Title: LOC100783972 – FAD dependent oxidoreductase domain-containing protein in Glycine max

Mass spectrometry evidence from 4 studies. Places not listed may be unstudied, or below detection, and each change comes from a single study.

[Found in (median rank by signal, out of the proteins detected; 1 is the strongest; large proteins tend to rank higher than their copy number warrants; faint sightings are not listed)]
- alternative protein food: rank 1400 of 4300 (1 study)
- seed: rank 1400 of 3500 (1 study)
- leaf: rank 3900 of 7200 (1 study)
- root: rank 3700 of 5500 (1 study)